# CD3/CD28 activation for 24 hours in mouse CD4+ T cells (empty-vector control) (1 to 378 of 1890)

Primary mouse CD4+ T cells transduced with an empty vector were either left unstimulated or activated for 24 hours with antibodies to CD3 and CD28. These antibodies mimic antigen-receptor engagement together with costimulation. Whole-cell proteomes of the two groups were compared.

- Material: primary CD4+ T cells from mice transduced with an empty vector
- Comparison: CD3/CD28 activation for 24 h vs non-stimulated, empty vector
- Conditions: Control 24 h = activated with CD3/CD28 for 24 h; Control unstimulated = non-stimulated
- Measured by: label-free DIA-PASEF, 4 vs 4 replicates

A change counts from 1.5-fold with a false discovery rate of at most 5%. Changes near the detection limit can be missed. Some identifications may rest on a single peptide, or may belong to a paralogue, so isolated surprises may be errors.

Of 7681 proteins compared, 1096 were higher and 794 lower in “Control 24 h” than in “Control unstimulated”.

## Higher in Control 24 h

| gene name | fold change | same direction in | q |
| --- | --- | --- | --- |
| Ccl1 | 14-fold | 4/4 | 2e-07 |
| Nfkbid | 13-fold | 4/4 | 2e-08 |
| Cd69 | 13-fold | 4/4 | 2e-08 |
| Tnfsf11 | 12-fold | 4/4 | 2e-10 |
| Ahr | 12-fold | 4/4 | 1e-05 |
| Cdkn1a | 11-fold | 4/4 | 2e-08 |
| Tnfrsf9 | 11-fold | 4/4 | 3e-08 |
| Lta | 10-fold | 4/4 | 1e-06 |
| Penk | 9.7-fold | 4/4 | 9e-08 |
| Prf1 | 8.5-fold | 4/4 | 2e-06 |
| Ifng | 8.4-fold | 4/4 | 3e-05 |
| Xcl1 | 8.1-fold | 4/4 | 8e-05 |
| Gzma | 7.5-fold | 4/4 | 1e-08 |
| Mdm2 | 7.4-fold | 4/4 | 6e-05 |
| Timm17a | 7.3-fold | 4/4 | 3e-07 |
| Egr2 | 6.5-fold | 4/4 | 5e-05 |
| Il12rb1 | 6.4-fold | 4/4 | 7e-08 |
| Lgals3 | 6.2-fold | 4/4 | 9e-10 |
| Runx2 | 6-fold | 4/4 | 6e-06 |
| Cish | 6-fold | 4/4 | 2e-06 |
| Nek6 | 5.9-fold | 4/4 | 1e-07 |
| Ccr8 | 5.8-fold | 4/4 | 1e-06 |
| Cox17 | 5.5-fold | 4/4 | 5e-08 |
| Irf8 | 5.3-fold | 4/4 | 1e-08 |
| Aen | 5.3-fold | 4/4 | 4e-08 |
| Tmem242 | 5-fold | 4/4 | 0.0001 |
| Hmgcr | 4.9-fold | 4/4 | 1e-06 |
| Alcam | 4.6-fold | 4/4 | 2e-08 |
| B3GNT2 | 4.3-fold | 4/4 | 1e-07 |
| Zfp36l1 | 4.2-fold | 4/4 | 2e-07 |
| Marcks | 4.2-fold | 4/4 | 5e-08 |
| Ptger4 | 4.2-fold | 4/4 | 0.0002 |
| Slc25a30 | 4.1-fold | 4/4 | 0.0002 |
| Rnf19a | 4.1-fold | 4/4 | 4e-05 |
| Kdm6b | 4.1-fold | 4/4 | 1e-06 |
| Nr4a3 | 4.1-fold | 4/4 | 3e-07 |
| Grpel2 | 4.1-fold | 4/4 | 1e-05 |
| Cd40lg | 4-fold | 4/4 | 1e-06 |
| Gzmc | 4-fold | 4/4 | 1e-08 |
| Irf4 | 4-fold | 4/4 | 9e-10 |
| Rnf4 | 3.9-fold | 3/3 | 0.001 |
| Ece1 | 3.9-fold | 4/4 | 9e-07 |
| Rgs1 | 3.9-fold | 4/4 | 4e-07 |
| Rrn3 | 3.9-fold | 4/4 | 3e-07 |
| Lad1 | 3.9-fold | 4/4 | 9e-09 |
| Tnfrsf8 | 3.9-fold | 4/4 | 2e-07 |
| Plek | 3.9-fold | 4/4 | 1e-08 |
| Sema7a | 3.8-fold | 4/4 | 1e-05 |
| St6galnac4 | 3.8-fold | 4/4 | 7e-06 |
| Lancl3 | 3.8-fold | 4/4 | 3e-06 |
| Sesn2 | 3.7-fold | 4/4 | 1e-05 |
| Ell2 | 3.7-fold | 4/4 | 2e-05 |
| Pim1 | 3.7-fold | 4/4 | 2e-07 |
| Slc25a33 | 3.6-fold | 4/4 | 1e-05 |
| Lag3 | 3.5-fold | 4/4 | 6e-07 |
| Junb | 3.5-fold | 4/4 | 5e-07 |
| Rilpl2 | 3.5-fold | 4/4 | 1e-08 |
| Pdcd1 | 3.4-fold | 4/4 | 8e-09 |
| Tnfrsf4 | 3.4-fold | 4/4 | 8e-08 |
| Slc38a2 | 3.3-fold | 4/4 | 3e-06 |
| Cd74 | 3.3-fold | 4/4 | 5e-06 |
| Larp4 | 3.3-fold | 4/4 | 1e-08 |
| Paat | 3.3-fold | 4/4 | 7e-06 |
| Eef1akmt4 | 3.2-fold | 4/4 | 3e-07 |
| Foxred2 | 3.2-fold | 4/4 | 0.003 |
| Plscr1 | 3.1-fold | 4/4 | 4e-07 |
| Pigq | 3.1-fold | 4/4 | 0.0006 |
| Gramd1b | 3.1-fold | 4/4 | 8e-08 |
| Cd81 | 3.1-fold | 4/4 | 1e-06 |
| Tgfbr3 | 3.1-fold | 4/4 | 3e-05 |
| Alas1 | 3-fold | 4/4 | 0.0003 |
| Phlda3 | 3-fold | 4/4 | 3e-07 |
| Fpgs | 3-fold | 4/4 | 3e-06 |
| Cd80 | 3-fold | 4/4 | 8e-07 |
| Gzmb | 2.9-fold | 4/4 | 5e-08 |
| Tgfb1 | 2.9-fold | 4/4 | 1e-08 |
| Cd200 | 2.9-fold | 4/4 | 2e-08 |
| Slc2a6 | 2.9-fold | 4/4 | 1e-06 |
| Cpd | 2.9-fold | 4/4 | 0.0002 |
| Tnfsf4 | 2.9-fold | 4/4 | 0.0003 |
| Rbis | 2.9-fold | 4/4 | 6e-05 |
| Apoa1 | 2.9-fold | 4/4 | 0.0005 |
| Jaml | 2.9-fold | 4/4 | 4e-06 |
| Tfrc | 2.8-fold | 4/4 | 1e-08 |
| Ccnd2 | 2.8-fold | 4/4 | 4e-07 |
| Gstt1 | 2.8-fold | 4/4 | 1e-05 |
| Slc29a3 | 2.8-fold | 4/4 | 2e-05 |
| Metap2 | 2.8-fold | 4/4 | 5e-09 |
| Cd160 | 2.8-fold | 4/4 | 1e-05 |
| Twsg1 | 2.8-fold | 4/4 | 5e-06 |
| Bst2 | 2.7-fold | 4/4 | 1e-08 |
| Mcrip2 | 2.7-fold | 4/4 | 8e-05 |
| Slc25a32 | 2.7-fold | 4/4 | 3e-07 |
| Zfand5 | 2.7-fold | 4/4 | 1e-05 |
| Tf | 2.7-fold | 4/4 | 9e-05 |
| Crabp2 | 2.7-fold | 4/4 | 6e-08 |
| Chsy1 | 2.7-fold | 4/4 | 3e-06 |
| Trps1 | 2.7-fold | 4/4 | 0.0003 |
| Tp53 | 2.7-fold | 4/4 | 8e-08 |
| Eea1 | 2.7-fold | 4/4 | 1e-08 |
| 0610012G03Rik | 2.7-fold | 4/4 | 2e-05 |
| Notch1 | 2.6-fold | 4/4 | 2e-07 |
| Fhl2 | 2.6-fold | 4/4 | 7e-06 |
| Hspa1b/Hspa1a | 2.6-fold | 4/4 | 0.0003 |
| Tmem70 | 2.6-fold | 4/4 | 2e-08 |
| Otud5 | 2.6-fold | 4/4 | 2e-06 |
| Dhx33 | 2.6-fold | 4/4 | 1e-08 |
| Polr1h | 2.6-fold | 4/4 | 0.001 |
| Dusp5 | 2.6-fold | 4/4 | 0.002 |
| Usp36 | 2.6-fold | 4/4 | 8e-08 |
| Slc19a2 | 2.6-fold | 4/4 | 0.0001 |
| Kctd5 | 2.6-fold | 4/4 | 8e-08 |
| Nfil3 | 2.6-fold | 4/4 | 8e-07 |
| Ndfip1 | 2.6-fold | 4/4 | 0.0002 |
| Nt5dc3 | 2.6-fold | 4/4 | 6e-08 |
| Znrd2 | 2.6-fold | 4/4 | 1e-05 |
| Fkbp11 | 2.6-fold | 4/4 | 2e-06 |
| Uck2 | 2.6-fold | 4/4 | 3e-08 |
| Polrmt | 2.6-fold | 4/4 | 1e-06 |
| Akap1 | 2.6-fold | 4/4 | 1e-07 |
| Hmox1 | 2.6-fold | 4/4 | 2e-05 |
| Cox7a2l | 2.6-fold | 4/4 | 5e-07 |
| Slc25a36 | 2.6-fold | 4/4 | 0.001 |
| Tmem65 | 2.6-fold | 4/4 | 1e-05 |
| Slfn2 | 2.6-fold | 4/4 | 2e-07 |
| Pros1 | 2.5-fold | 4/4 | 8e-09 |
| Pmm1 | 2.5-fold | 4/4 | 2e-06 |
| Nop53 | 2.5-fold | 4/4 | 5e-08 |
| Dnajb5 | 2.5-fold | 4/4 | 0.0001 |
| Ncs1 | 2.5-fold | 4/4 | 1e-07 |
| Pkp4 | 2.5-fold | 4/4 | 0.0004 |
| Slc39a14 | 2.5-fold | 4/4 | 8e-05 |
| Impact | 2.5-fold | 4/4 | 7e-06 |
| Saysd1 | 2.5-fold | 4/4 | 6e-05 |
| Itpkc | 2.5-fold | 4/4 | 0.001 |
| Dusp3 | 2.5-fold | 4/4 | 7e-05 |
| Tm2d3 | 2.5-fold | 4/4 | 1e-06 |
| Nfat5 | 2.5-fold | 4/4 | 1e-06 |
| Rab39a | 2.5-fold | 4/4 | 0.01 |
| Spin4 | 2.5-fold | 4/4 | 5e-05 |
| Vps37a | 2.5-fold | 4/4 | 6e-06 |
| Rai14 | 2.5-fold | 4/4 | 4e-07 |
| Timm23 | 2.5-fold | 4/4 | 4e-05 |
| Atf6b | 2.5-fold | 4/4 | 5e-05 |

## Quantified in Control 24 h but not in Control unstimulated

| gene name | replicates detected |
| --- | --- |
| Ccl4 | 4/4 |
| Rnf19b | 4/4 |
| Il13 | 4/4 |
| Tnfsf8 | 4/4 |
| Crtam | 4/4 |
| Lilrb4a | 4/4 |
| Dusp4 | 4/4 |
| Slc37a2 | 4/4 |
| Il3 | 4/4 |
| Il24 | 4/4 |
| Egr1 | 4/4 |
| Myc | 4/4 |
| Nr4a2 | 4/4 |
| Tnfsf14 | 4/4 |
| Tnfsf10 | 4/4 |
| Ccl9 | 4/4 |
| Nr4a1 | 4/4 |
| Idi2 | 4/4 |
| Tnf | 4/4 |
| Tagap | 4/4 |
| Prelid3b | 4/4 |
| Aldh3a1 | 4/4 |
| Gch1 | 4/4 |
| Olr1 | 4/4 |
| Egr3 | 4/4 |
| Socs1 | 4/4 |
| Ccl3 | 4/4 |
| Il5 | 4/4 |
| Srxn1 | 4/4 |
| Tnfrsf10b | 4/4 |
| Tob2 | 4/4 |
| Il1a | 4/4 |
| Pim2 | 4/4 |
| Tigit | 4/4 |
| Fosl1 | 4/4 |
| Plekhb2 | 4/4 |
| Amd2/Amd1 | 4/4 |
| Angptl2 | 4/4 |
| Spry1 | 4/4 |
| Adam8 | 4/4 |
| Bcl2a1b | 4/4 |
| Chst11 | 4/4 |
| Plaur | 4/4 |
| Rxra | 4/4 |
| Cdc6 | 4/4 |
| Herpud1 | 4/4 |
| Eng | 4/4 |
| Lrp8 | 4/4 |
| Eomes | 4/4 |
| Serpinb5 | 4/4 |
| Tspan4 | 4/4 |
| Zbtb32 | 4/4 |
| Jun | 4/4 |
| Tmbim4 | 4/4 |
| Havcr2 | 4/4 |
| Dnajb9 | 4/4 |
| Gzme | 4/4 |
| Odc1 | 4/4 |
| Nudt22 | 4/4 |
| Phtf1 | 4/4 |
| Mpzl2 | 4/4 |
| Pdzk1ip1 | 4/4 |
| Rnd3 | 4/4 |
| Gpm6b | 4/4 |
| Tmem106a | 4/4 |
| Slc37a1 | 4/4 |
| Il4 | 4/4 |
| Pex2 | 4/4 |
| Dolk | 4/4 |
| Tmem163 | 4/4 |
| Rab12 | 4/4 |
| Lyrm1 | 4/4 |
| Slc52a2 | 4/4 |
| Cercam | 4/4 |
| Lrrc58 | 4/4 |
| Hyal2 | 4/4 |
| Ier5 | 4/4 |
| Epn2 | 4/4 |
| Rnf130 | 4/4 |
| Fcer1g | 4/4 |
| Siglec5 | 4/4 |
| Znf827 | 4/4 |
| Ccng1 | 4/4 |
| Lama5 | 4/4 |
| Ccl5 | 4/4 |
| Atp10a | 4/4 |
| Nol4l | 4/4 |
| Atf6 | 4/4 |

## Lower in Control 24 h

| gene name | fold change | same direction in | q |
| --- | --- | --- | --- |
| Sell | 12-fold | 4/4 | 6e-10 |
| Dapl1 | 11-fold | 3/3 | 3e-08 |
| Pdcd4 | 6.4-fold | 4/4 | 7e-11 |
| Cdkn1b | 6.1-fold | 4/4 | 8e-09 |
| Ripor2 | 5.8-fold | 4/4 | 8e-09 |
| Epsti1 | 5.8-fold | 4/4 | 2e-08 |
| Art2b | 5.4-fold | 3/3 | 1e-07 |
| Tmsb10 | 4.7-fold | 4/4 | 9e-07 |
| Enah | 3.9-fold | 2/2 | 3e-05 |
| Myh14 | 3.9-fold | 4/4 | 0.003 |
| Arhgef18 | 3.7-fold | 4/4 | 2e-08 |
| Dap | 3.7-fold | 4/4 | 4e-07 |
| Hide1 | 3.7-fold | 3/3 | 9e-05 |
| Eeig1 | 3.6-fold | 4/4 | 8e-08 |
| Espn | 3.6-fold | 4/4 | 1e-08 |
| Stmn1 | 3.5-fold | 4/4 | 8e-08 |
| Ifngr1 | 3.4-fold | 4/4 | 7e-06 |
| Tmsb4x | 3.4-fold | 4/4 | 3e-05 |
| Scml4 | 3.4-fold | 4/4 | 5e-06 |
| Txnip | 3.3-fold | 4/4 | 2e-07 |
| Akap12 | 3.3-fold | 4/4 | 2e-05 |
| 2210010C04Rik | 3.3-fold | 4/4 | 0.005 |
| Stmn2 | 3.2-fold | 4/4 | 9e-07 |
| Ptpn18 | 3.2-fold | 4/4 | 3e-07 |
| Rasgrp2 | 3.1-fold | 4/4 | 1e-08 |
| Rasa3 | 3.1-fold | 4/4 | 8e-09 |
| Scpep1 | 3-fold | 4/4 | 1e-06 |
| Cxcr4 | 3-fold | 4/4 | 7e-05 |
| Sytl2 | 3-fold | 3/3 | 0.0001 |
| Cytip | 2.9-fold | 4/4 | 2e-08 |
| 4930523C07Rik | 2.9-fold | 3/3 | 0.0002 |
| Eef2k | 2.9-fold | 4/4 | 5e-06 |
| Sorbs1 | 2.8-fold | 4/4 | 3e-05 |
| Fgd3 | 2.8-fold | 4/4 | 1e-07 |
| Mindy2 | 2.8-fold | 4/4 | 2e-06 |
| Tuba3a | 2.8-fold | 4/4 | 0.004 |
| Tpk1 | 2.8-fold | 3/3 | 0.0004 |
| Eif4ebp2 | 2.8-fold | 4/4 | 2e-06 |
| Nqo2 | 2.7-fold | 4/4 | 1e-07 |
| Dennd1c | 2.7-fold | 4/4 | 8e-07 |
| Hemgn | 2.7-fold | 4/4 | 4e-08 |
| Sdcbp2 | 2.7-fold | 4/4 | 1e-05 |
| Ttc38 | 2.7-fold | 4/4 | 2e-08 |
| Gimap6 | 2.7-fold | 4/4 | 5e-08 |
| Ablim1 | 2.7-fold | 4/4 | 3e-08 |
| Igfbp4 | 2.6-fold | 2/2 | 0.0002 |
| Tmsb15l | 2.6-fold | 4/4 | 8e-07 |
| Tcf7 | 2.6-fold | 4/4 | 8e-09 |
| Cirbp | 2.6-fold | 4/4 | 1e-08 |
| Nucks1 | 2.6-fold | 4/4 | 0.0003 |
| Aamdc | 2.6-fold | 4/4 | 3e-08 |
| Als2cl | 2.6-fold | 4/4 | 0.0003 |
| Ets1 | 2.6-fold | 4/4 | 6e-08 |
| Tdrp | 2.5-fold | 3/3 | 0.0002 |
| Ifi30 | 2.5-fold | 4/4 | 2e-06 |
| Aldoc | 2.5-fold | 4/4 | 3e-08 |
| Dbi | 2.5-fold | 4/4 | 2e-06 |
| Dgka | 2.5-fold | 4/4 | 6e-09 |
| Card11 | 2.5-fold | 4/4 | 2e-07 |
| Syne2 | 2.5-fold | 4/4 | 8e-07 |
| Zc3h12d | 2.5-fold | 4/4 | 2e-08 |
| Irf7 | 2.5-fold | 2/2 | 0.008 |
| Pycard | 2.5-fold | 4/4 | 8e-09 |
| Tnfaip8l2 | 2.5-fold | 4/4 | 3e-07 |
| Sash3 | 2.5-fold | 4/4 | 8e-09 |
| Klhl6 | 2.5-fold | 4/4 | 2e-05 |
| Gmfg | 2.5-fold | 4/4 | 6e-06 |
| Trp53inp1 | 2.5-fold | 3/3 | 0.0001 |
| Phf11b | 2.5-fold | 3/3 | 0.002 |
| Itih5 | 2.5-fold | 2/2 | 0.003 |
| Klf13 | 2.5-fold | 4/4 | 3e-08 |
| Kbtbd11 | 2.5-fold | 4/4 | 8e-09 |
| Pimreg | 2.4-fold | 4/4 | 1e-05 |
| Itgb7 | 2.4-fold | 4/4 | 8e-09 |
| Dapk2 | 2.4-fold | 4/4 | 1e-05 |
| Rin3 | 2.4-fold | 4/4 | 2e-08 |
| Stk17b | 2.4-fold | 4/4 | 1e-08 |
| Map6 | 2.4-fold | 4/4 | 2e-06 |
| Oas3 | 2.4-fold | 4/4 | 4e-08 |
| Selenbp1 | 2.4-fold | 4/4 | 1e-08 |
| Nin | 2.4-fold | 4/4 | 6e-06 |
| Acp5 | 2.4-fold | 4/4 | 5e-07 |
| Nherf1 | 2.4-fold | 4/4 | 8e-09 |
| Ppp1r14b | 2.4-fold | 4/4 | 0.01 |
| Il6st | 2.4-fold | 2/2 | 0.0006 |
| Add3 | 2.4-fold | 4/4 | 8e-09 |
| Cmah | 2.4-fold | 4/4 | 2e-06 |
| Nfatc2 | 2.4-fold | 4/4 | 9e-09 |
| S100a13 | 2.4-fold | 4/4 | 1e-07 |
| Glrx | 2.4-fold | 4/4 | 1e-07 |
| Elk4 | 2.4-fold | 4/4 | 1e-06 |
| Arhgap4 | 2.4-fold | 4/4 | 2e-08 |
| Hivep2 | 2.4-fold | 4/4 | 9e-05 |
| Rgs10 | 2.4-fold | 4/4 | 1e-05 |
| Impa2 | 2.4-fold | 4/4 | 2e-07 |
| Elf4 | 2.4-fold | 4/4 | 5e-08 |
| Tbc1d10c | 2.4-fold | 4/4 | 1e-08 |
| Arhgap9 | 2.4-fold | 4/4 | 4e-07 |
| Trim12a | 2.3-fold | 2/2 | 0.0006 |
| Pgm1 | 2.3-fold | 4/4 | 8e-09 |
| Zbp1 | 2.3-fold | 4/4 | 2e-08 |
| Ube2h | 2.3-fold | 4/4 | 7e-08 |
| Ctsb | 2.3-fold | 4/4 | 2e-08 |
| Ppt1 | 2.3-fold | 4/4 | 9e-08 |
| Pcmtd2 | 2.3-fold | 4/4 | 4e-06 |
| Megf10 | 2.3-fold | 3/3 | 0.005 |
| Gbp8 | 2.3-fold | 4/4 | 1e-06 |
| Zer1 | 2.3-fold | 4/4 | 1e-06 |
| Ndrg1 | 2.3-fold | 4/4 | 1e-07 |
| Tcp11l2 | 2.3-fold | 4/4 | 9e-05 |
| Tnc | 2.3-fold | 4/4 | 0.01 |
| Mutyh | 2.3-fold | 3/3 | 0.003 |
| Ndrg2 | 2.3-fold | 4/4 | 8e-07 |
| Smpd1 | 2.3-fold | 4/4 | 6e-06 |
| Foxn3 | 2.3-fold | 4/4 | 9e-05 |
| Ccm2 | 2.3-fold | 4/4 | 2e-08 |
| Foxo1 | 2.3-fold | 4/4 | 3e-07 |
| Cep72 | 2.3-fold | 4/4 | 3e-05 |
| Cmc2 | 2.3-fold | 4/4 | 4e-07 |
| Il16 | 2.3-fold | 4/4 | 8e-09 |
| Cyth4 | 2.3-fold | 4/4 | 2e-08 |
| Bicral | 2.3-fold | 4/4 | 2e-05 |
| Sema4a | 2.3-fold | 4/4 | 2e-06 |
| Add1 | 2.3-fold | 4/4 | 8e-09 |
| Cep128 | 2.2-fold | 3/3 | 3e-05 |
| Cbx6 | 2.2-fold | 4/4 | 5e-06 |
| Ptpn22 | 2.2-fold | 4/4 | 8e-07 |
| Jmjd7 | 2.2-fold | 4/4 | 4e-05 |
| Sema4d | 2.2-fold | 4/4 | 2e-08 |
| Tgm2 | 2.2-fold | 4/4 | 1e-08 |
| Acss2 | 2.2-fold | 4/4 | 1e-05 |
| Cyria | 2.2-fold | 4/4 | 6e-06 |
| Dhx58 | 2.2-fold | 4/4 | 9e-07 |
| Arhgdib | 2.2-fold | 4/4 | 4e-08 |
| Pdlim1 | 2.2-fold | 4/4 | 1e-08 |
| Ptms | 2.2-fold | 4/4 | 7e-05 |
| Tfeb | 2.2-fold | 4/4 | 2e-07 |
| Nek1 | 2.2-fold | 3/3 | 0.0002 |
| Eif4e3 | 2.2-fold | 4/4 | 7e-07 |
| Cotl1 | 2.2-fold | 4/4 | 4e-06 |
| Pik3ap1 | 2.2-fold | 3/3 | 7e-05 |
| Mki67 | 2.2-fold | 4/4 | 8e-09 |
| Abhd14b | 2.2-fold | 4/4 | 5e-05 |
| Cables2 | 2.2-fold | 4/4 | 0.002 |

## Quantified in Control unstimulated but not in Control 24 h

| symbol | replicates detected |
| --- | --- |
| Nlrc3 | 4/4 |
| Pik3ip1 | 4/4 |

Early activation proteins dominate the increases: CD69, 4-1BB (Tnfrsf9), Egr1, Egr2, Nr4a2 and Myc. Cytokines such as IL-3, IL-13 and interferon-gamma are also higher. Markers of quiescence fall, including L-selectin, p27 (Cdkn1b), Pdcd4 and Txnip.